Title: Effect of extracellular SARS-CoV-2 ORF8 on LPS/IFN-γ-activated human macrophages at 12 h

Monocyte-derived macrophages were polarized toward a pro-inflammatory M1 state with LPS and interferon-γ, then exposed for 12 h to 1 µg/mL of purified SARS-CoV-2 ORF8 or mock-treated. ORF8 is a secreted viral accessory protein proposed to reprogram macrophages during infection.

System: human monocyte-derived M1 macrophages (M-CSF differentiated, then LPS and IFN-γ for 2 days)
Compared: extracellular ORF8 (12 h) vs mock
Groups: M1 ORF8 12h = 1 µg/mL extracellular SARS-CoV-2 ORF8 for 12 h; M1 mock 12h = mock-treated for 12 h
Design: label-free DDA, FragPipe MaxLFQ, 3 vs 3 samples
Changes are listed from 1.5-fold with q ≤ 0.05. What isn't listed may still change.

Of 4190 proteins tested, 12 were higher and 13 lower in “M1 ORF8 12h” than in “M1 mock 12h”.

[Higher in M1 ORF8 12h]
Cytochrome P450 1B1 (CYP1B1) [4x, 3/3 agree, q=8e-05]
Heme oxygenase 1 (HMOX1) [2.9x, 3/3 agree, q=4e-05]
Glutamine synthetase (GLUL) [1.9x, 3/3 agree, q=0.0003]
N-terminal Xaa-Pro-Lys N-methyltransferase 1 (NTMT1) [1.6x, 3/3 agree, q=0.02]
Sequestosome-1 (SQSTM1) [1.6x, 3/3 agree, q=0.005]
Nuclear receptor-binding protein (NRBP1) [1.6x, 3/3 agree, q=0.01]
Caspase recruitment domain-containing protein 9 (CARD9) [1.6x, 3/3 agree, q=0.05]
Proteasome inhibitor PI31 subunit (PSMF1) [1.6x, 3/3 agree, q=0.04]
Matrix metalloproteinase-9 (MMP9) [1.6x, 3/3 agree, q=0.02]
NAD(P)H dehydrogenase [quinone] 1 (NQO1) [1.6x, 3/3 agree, q=0.01]
Tetratricopeptide repeat protein 1 (TTC1) [1.5x, 3/3 agree, q=0.02]
Elongation factor 1-beta (EEF1B2) [1.5x, 3/3 agree, q=0.02]

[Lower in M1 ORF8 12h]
Tumor necrosis factor-inducible gene 6 protein (TNFAIP6) [2.7x, 3/3 agree, q=4e-05]
Cysteine-rich secretory protein LCCL domain-containing 2 (CRISPLD2) [2.2x, 3/3 agree, q=0.01]
C-C chemokine receptor type 7 (CCR7) [1.9x, 2/2 agree, q=0.005]
Scavenger receptor class F member 1 (SCARF1) [1.8x, 3/3 agree, q=0.02]
Syndecan-4 (SDC4) [1.8x, 3/3 agree, q=0.02]
Sodium/myo-inositol cotransporter (SLC5A3) [1.8x, 2/2 agree, q=0.02]
Sodium- and chloride-dependent taurine transporter (SLC6A6) [1.7x, 3/3 agree, q=0.02]
Protein Aster-A (GRAMD1A) [1.6x, 3/3 agree, q=0.002]
Cyclin-dependent kinase 12 (CDK12) [1.6x, 2/2 agree, q=0.04]
Bax inhibitor 1 (TMBIM6) [1.5x, 3/3 agree, q=0.01]
Iduronate 2-sulfatase (IDS) [1.5x, 2/2 agree, q=0.02]
N-sulphoglucosamine sulphohydrolase (SGSH) [1.5x, 3/3 agree, q=0.02]
Integrin beta-8 (ITGB8) [1.5x, 2/2 agree, q=0.02]

Heme oxygenase 1, NQO1, sequestosome-1 and glutamine synthetase rise, a group that includes classic targets of the NRF2 antioxidant response. Among the decreases are the chemokine receptor CCR7, often used as an M1 marker, and the anti-inflammatory secreted protein TNFAIP6.